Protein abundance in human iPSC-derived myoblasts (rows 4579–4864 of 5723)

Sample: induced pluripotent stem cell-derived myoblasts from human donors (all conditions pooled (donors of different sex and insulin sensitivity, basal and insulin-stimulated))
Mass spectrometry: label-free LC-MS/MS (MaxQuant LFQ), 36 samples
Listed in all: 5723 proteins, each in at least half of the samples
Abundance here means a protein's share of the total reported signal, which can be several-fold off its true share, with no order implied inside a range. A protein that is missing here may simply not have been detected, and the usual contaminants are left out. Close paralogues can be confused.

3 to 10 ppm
ABCB10 – ATP-binding cassette sub-family B member 10, mitochondrial
ABHD16A – Phosphatidylserine lipase ABHD16A
ADGRE5 – Adhesion G protein-coupled receptor E5
AKAP11 – A-kinase anchor protein 11
ALG13 – UDP-N-acetylglucosamine transferase subunit ALG13
ALG6 – Dolichyl pyrophosphate Man9GlcNAc2 alpha-1,3-glucosyltransferase
ALG9 – Alpha-1,2-mannosyltransferase ALG9
ANKRD13A – Ankyrin repeat domain-containing protein 13A
AP1G2 – AP-1 complex subunit gamma-like 2
APBB1 – Amyloid beta precursor protein binding family B member 1
APTX – Aprataxin
ARHGEF11 – Rho guanine nucleotide exchange factor 11
ARID4B – AT-rich interactive domain-containing protein 4B
ARIH2 – E3 ubiquitin-protein ligase ARIH2
ARK2N – Protein ARK2N
ARL2 – ADP-ribosylation factor-like protein 2
ARL6IP6 – ADP-ribosylation factor-like protein 6-interacting protein 6
ATF7IP – Activating transcription factor 7-interacting protein 1
ATG2B – Autophagy-related protein 2 homolog B
ATM – Serine-protein kinase ATM
ATXN3 – Ataxin-3
B3GALT6 – Beta-1,3-galactosyltransferase 6
BCL9L – B-cell CLL/lymphoma 9-like protein
BIN3 – Bridging integrator 3
BNIP3L – BCL2/adenovirus E1B 19 kDa protein-interacting protein 3-like
CA14 – Carbonic anhydrase 14
CA8 – Carbonic anhydrase-related protein
CAPN5 – Calpain-5
CAPN7 – Calpain-7
CARD19 – Caspase recruitment domain-containing protein 19
CASKIN2 – Caskin-2
CBR4 – 3-oxoacyl-[acyl-carrier-protein] reductase
CCDC134 – Coiled-coil domain-containing protein 134
CCNA2 – Cyclin-A2
CDK13 – Cyclin-dependent kinase 13
CDK17 – Cyclin-dependent kinase 17
CEP131 – Centrosomal protein of 131 kDa
CFAP36 – Cilia- and flagella-associated protein 36
CHMP2B – Charged multivesicular body protein 2b
CHN1 – N-chimaerin
CHPF2 – Chondroitin sulfate glucuronyltransferase
CHTOP – Chromatin target of PRMT1 protein
CHUK – Inhibitor of nuclear factor kappa-B kinase subunit alpha
CIAO2A – Cytosolic iron-sulfur assembly component 2A
CIC – Protein capicua homolog
CLASRP – CLK4-associating serine/arginine rich protein
CLTCL1 – Clathrin heavy chain 2
CMSS1 – Protein CMSS1
CNOT11 – CCR4-NOT transcription complex subunit 11
CNTFR – Ciliary neurotrophic factor receptor subunit alpha
COL16A1 – Collagen alpha-1(XVI) chain
COMMD6 – COMM domain-containing protein 6
COQ3 – Ubiquinone biosynthesis O-methyltransferase, mitochondrial
COQ5 – 2-methoxy-6-polyprenyl-1,4-benzoquinol methylase, mitochondrial
COQ7 – NADPH-dependent 3-demethoxyubiquinone 3-hydroxylase, mitochondrial
COQ8B – Atypical kinase COQ8B, mitochondrial
CRLF3 – Cytokine receptor-like factor 3
CTDSPL2 – CTD small phosphatase-like protein 2
CTIF – CBP80/20-dependent translation initiation factor
CXorf38 – Uncharacterized protein CXorf38
CYP1B1 – Cytochrome P450 1B1
DCP1B – mRNA-decapping enzyme 1B
DDX49 – Probable ATP-dependent RNA helicase DDX49
DECR2 – Peroxisomal 2,4-dienoyl-CoA reductase [(3E)-enoyl-CoA-producing]
DENND3 – DENN domain-containing protein 3
DNAAF10 – Dynein axonemal assembly factor 10
DNAJA4 – DnaJ homolog subfamily A member 4
DNAJB4 – DnaJ homolog subfamily B member 4
DOCK10 – Dedicator of cytokinesis protein 10
DOCK11 – Dedicator of cytokinesis protein 11
DPPA4 – Developmental pluripotency-associated protein 4
DPY19L1 – Protein C-mannosyl-transferase DPY19L1
DTNB – Dystrobrevin beta
EED – Polycomb protein EED
ELMO1 – Engulfment and cell motility protein 1
EMC10 – ER membrane protein complex subunit 10
EXOG – Nuclease EXOG, mitochondrial
FAM120B – Constitutive coactivator of peroxisome proliferator-activated receptor gamma
FARS2 – Phenylalanine--tRNA ligase, mitochondrial
FAS – Tumor necrosis factor receptor superfamily member 6
FBXO7 – F-box only protein 7
FHIT – Bis(5'-adenosyl)-triphosphatase
FIBP – Acidic fibroblast growth factor intracellular-binding protein
FKBP11 – Peptidyl-prolyl cis-trans isomerase FKBP11
FOXP1 – Forkhead box protein P1
FOXRED1 – FAD-dependent oxidoreductase domain-containing protein 1
GALNS – N-acetylgalactosamine-6-sulfatase
GLIPR2 – Golgi-associated plant pathogenesis-related protein 1
GLTP – Glycolipid transfer protein
GNG10/DNAJC25 – Guanine nucleotide-binding protein G(I)/G(S)/G(O) subunit gamma-10
GNPAT – Dihydroxyacetone phosphate acyltransferase
GNPDA2 – Glucosamine-6-phosphate deaminase 2
GOLGA1 – Golgin subfamily A member 1
GSTT2B/GSTT2 – Glutathione S-transferase theta-2B
GTF2H2C/GTF2H2 – General transcription factor IIH subunit 2-like protein
HERC2 – E3 ubiquitin-protein ligase HERC2
HSF1 – Heat shock factor protein 1
HTRA3 – Serine protease HTRA3
IBA57 – Iron-sulfur cluster assembly factor IBA57, mitochondrial
IFI35 – Interferon-induced 35 kDa protein
IGF2 – Insulin-like growth factor 2
IMPA2 – Inositol monophosphatase 2
INCENP – Inner centromere protein
INTS11 – Integrator complex subunit 11
IPO13 – Importin-13
IQSEC1 – IQ motif and SEC7 domain-containing protein 1
ISG20L2 – Interferon-stimulated 20 kDa exonuclease-like 2
ITPR1 – Inositol 1,4,5-trisphosphate-gated calcium channel ITPR1
KIAA1143 – Uncharacterized protein KIAA1143
KIF1C – Kinesin-like protein KIF1C
KIF22 – Kinesin-like protein KIF22
KIFAP3 – Kinesin-associated protein 3
KLHDC4 – Kelch domain-containing protein 4
KMT2D – Histone-lysine N-methyltransferase 2D
KYAT1 – Kynurenine--oxoglutarate transaminase 1
LACTB – Serine beta-lactamase-like protein LACTB, mitochondrial
LAGE3 – EKC/KEOPS complex subunit LAGE3
LENG8 – Leukocyte receptor cluster member 8
LOX – Protein-lysine 6-oxidase
LRIG3 – Leucine-rich repeats and immunoglobulin-like domains protein 3
LSAMP – Limbic system-associated membrane protein
LUM – Lumican
MAN2B2 – Epididymis-specific alpha-mannosidase
MAOA – Amine oxidase [flavin-containing] A
MAPK13 – Mitogen-activated protein kinase 13
MAPK8 – Mitogen-activated protein kinase 8
MAPK9 – Mitogen-activated protein kinase 9
MARS2 – Methionine--tRNA ligase, mitochondrial
MCEE – Methylmalonyl-CoA epimerase, mitochondrial
MED24 – Mediator of RNA polymerase II transcription subunit 24
MED25 – Mediator of RNA polymerase II transcription subunit 25
MEGF10 – Multiple epidermal growth factor-like domains protein 10
METTL2B/METTL2A – tRNA N(3)-cytidine methyltransferase METTL2B
MITD1 – MIT domain-containing protein 1
MLIP – Muscular LMNA-interacting protein
MLLT1 – Protein ENL
MORF4L2 – Mortality factor 4-like protein 2
MPHOSPH6 – M-phase phosphoprotein 6
MPHOSPH8 – M-phase phosphoprotein 8
MRPL35 – Large ribosomal subunit protein bL35m
MTHFSD – Methenyltetrahydrofolate synthase domain-containing protein
MTIF3 – Translation initiation factor IF-3, mitochondrial
MTM1 – Myotubularin
MTMR2 – Phosphatidylinositol-3,5-bisphosphate 3-phosphatase MTMR2
MZT2B – Mitotic-spindle organizing protein 2B
NAA38 – N-alpha-acetyltransferase 38, NatC auxiliary subunit
NACAD – NAC-alpha domain-containing protein 1
NAF1 – H/ACA ribonucleoprotein complex non-core subunit NAF1
NCBP2 – Nuclear cap-binding protein subunit 2
NCR3LG1 – Natural cytotoxicity triggering receptor 3 ligand 1
NDUFA12 – NADH dehydrogenase [ubiquinone] 1 alpha subcomplex subunit 12
NDUFA2 – NADH dehydrogenase [ubiquinone] 1 alpha subcomplex subunit 2
NDUFB1 – NADH dehydrogenase [ubiquinone] 1 beta subcomplex subunit 1
NDUFB8 – NADH dehydrogenase [ubiquinone] 1 beta subcomplex subunit 8, mitochondrial
NEK1 – Serine/threonine-protein kinase Nek1
NEK6 – Serine/threonine-protein kinase Nek6
NFAT5 – Nuclear factor of activated T-cells 5
NOL7 – U3 small nucleolar RNA-associated protein NOL7
NPC1 – NPC intracellular cholesterol transporter 1
NR2C2AP – Nuclear receptor 2C2-associated protein
NSL1 – Kinetochore-associated protein NSL1 homolog
NSMCE2 – E3 SUMO-protein ligase NSE2
NSMCE3 – Non-structural maintenance of chromosomes element 3 homolog
NSRP1 – Nuclear speckle splicing regulatory protein 1
NTAN1 – Protein N-terminal asparagine amidohydrolase
NUMBL – Numb-like protein
OGFOD3 – 2-oxoglutarate and iron-dependent oxygenase domain-containing protein 3
ORMDL1 – ORM1-like protein 1
OTUD7B – OTU domain-containing protein 7B
PARP2 – Poly [ADP-ribose] polymerase 2
PBX2 – Pre-B-cell leukemia transcription factor 2
PCDH7 – Protocadherin-7
PDCD2L – Programmed cell death protein 2-like
PDE4DIP – Myomegalin
PEX3 – Peroxisomal biogenesis factor 3
PHKG2 – Phosphorylase b kinase gamma catalytic chain, liver/testis isoform
PIEZO1 – Piezo-type mechanosensitive ion channel component 1
PIK3R1 – Phosphatidylinositol 3-kinase regulatory subunit alpha
PIMREG – Protein PIMREG
PKP3 – Plakophilin-3
PLEKHG2 – Pleckstrin homology domain-containing family G member 2
PLEKHM2 – Pleckstrin homology domain-containing family M member 2
PLS1 – Plastin-1
PLXNA2 – Plexin-A2
POLA2 – DNA polymerase alpha subunit B
POLR3C – DNA-directed RNA polymerase III subunit RPC3
PPP1R11 – E3 ubiquitin-protein ligase PPP1R11
PRIM2 – DNA primase large subunit
PRKAG2 – 5'-AMP-activated protein kinase subunit gamma-2
PRKRIP1 – PRKR-interacting protein 1
PRMT3 – Protein arginine N-methyltransferase 3
PRUNE2 – Protein prune homolog 2
PTPN13 – Tyrosine-protein phosphatase non-receptor type 13
PTPRS – Receptor-type tyrosine-protein phosphatase S
QPCTL – Glutaminyl-peptide cyclotransferase-like protein
RAB12 – Ras-related protein Rab-12
RAB24 – Ras-related protein Rab-24
RAB5A – Ras-related protein Rab-5A
RBM15B – Putative RNA-binding protein 15B
RBM45 – RNA-binding protein 45
RCSD1 – CapZ-interacting protein
RELB – Transcription factor RelB
RINT1 – RAD50-interacting protein 1
RNF113A – E3 ubiquitin-protein ligase RNF113A
RNGTT – mRNA-capping enzyme
ROMO1 – Reactive oxygen species modulator 1
RP9 – Retinitis pigmentosa 9 protein
RUFY2 – RUN and FYVE domain-containing protein 2
RUSF1 – RUS family member 1
RWDD1 – RWD domain-containing protein 1
SDC3 – Syndecan-3
SIPA1L1 – Signal-induced proliferation-associated 1-like protein 1
SLAIN2 – SLAIN motif-containing protein 2
SLC26A2 – Sulfate transporter
SLC27A4 – Long-chain fatty acid transport protein 4
SLC30A7 – Zinc transporter 7
SLC35E1 – Solute carrier family 35 member E1
SLC35F6 – Solute carrier family 35 member F6
SLC38A1 – Sodium-coupled neutral amino acid symporter 1
SLC41A3 – Solute carrier family 41 member 3
SLC5A6 – Sodium-dependent multivitamin transporter
SLC9A1 – Sodium/hydrogen exchanger 1
SMYD2 – N-lysine methyltransferase SMYD2
SNX33 – Sorting nexin-33
SP1 – Transcription factor Sp1
SPINDOC – Spindlin interactor and repressor of chromatin-binding protein
SPNS1 – Protein spinster homolog 1
SSBP3/SSBP2 – Single-stranded DNA-binding protein 3
STAM2 – Signal transducing adapter molecule 2
STRA6 – Receptor for retinol uptake STRA6
STX6 – Syntaxin-6
SULF1 – Extracellular sulfatase Sulf-1
SUPT7L – STAGA complex 65 subunit gamma
SYNJ2 – Synaptojanin-2
SYNPO2L – Synaptopodin 2-like protein
TAF6 – Transcription initiation factor TFIID subunit 6
TCEAL1 – Transcription elongation factor A protein-like 1
TERF2IP – Telomeric repeat-binding factor 2-interacting protein 1
TEX2 – Testis-expressed protein 2
THNSL1 – Threonine synthase-like 1
TIMM8A – Mitochondrial import inner membrane translocase subunit Tim8 A
TJAP1 – Tight junction-associated protein 1
TMEM123 – Porimin
TMEM209 – Transmembrane protein 209
TMEM38B – Trimeric intracellular cation channel type B
TMEM9B – Transmembrane protein 9B
TMLHE – Trimethyllysine dioxygenase, mitochondrial
TMUB1 – Transmembrane and ubiquitin-like domain-containing protein 1
TRAF4 – TNF receptor-associated factor 4
TRAPPC2L – Trafficking protein particle complex subunit 2-like protein
TRIM47 – E3 ubiquitin-protein ligase TRIM47
TRIM55 – Tripartite motif-containing protein 55
TRMT10A – tRNA methyltransferase 10 homolog A
TSC22D3 – TSC22 domain family protein 3
TSPYL5 – Testis-specific Y-encoded-like protein 5
TTC28 – Tetratricopeptide repeat protein 28
TTC38 – Tetratricopeptide repeat protein 38
TTI2 – TELO2-interacting protein 2
UAP1L1 – UDP-N-acetylhexosamine pyrophosphorylase-like protein 1
UBAC1 – Ubiquitin-associated domain-containing protein 1
UBL4A – Ubiquitin-like protein 4A
UBL7 – Ubiquitin-like protein 7
UBR7 – Putative E3 ubiquitin-protein ligase UBR7
UGGT2 – UDP-glucose:glycoprotein glucosyltransferase 2
UHRF2 – E3 ubiquitin-protein ligase UHRF2
UPF3B – Regulator of nonsense transcripts 3B
UQCC1 – Ubiquinol-cytochrome c reductase complex assembly factor 1
USF1 – Upstream stimulatory factor 1
USP22 – Ubiquitin carboxyl-terminal hydrolase 22
VANGL2 – Vang-like protein 2
VEZT – Vezatin
VKORC1L1 – Vitamin K epoxide reductase complex subunit 1-like protein 1
VPS26C – Vacuolar protein sorting-associated protein 26C
VTI1A – Vesicle transport through interaction with t-SNAREs homolog 1A
WDR4 – tRNA (guanine-N(7)-)-methyltransferase non-catalytic subunit WDR4
WDR6 – tRNA (34-2'-O)-methyltransferase regulator WDR6
XPR1 – Solute carrier family 53 member 1
XRCC4 – DNA repair protein XRCC4
YBEY – Endoribonuclease YbeY
YIPF3 – Protein YIPF3
ZNF280C – Zinc finger protein 280C
ZNF385A – Zinc finger protein 385A
ZNF460 – Zinc finger protein 460
ZNF512B – Zinc finger protein 512B
ZNF516 – Zinc finger protein 516
ZYG11B – Protein zyg-11 homolog B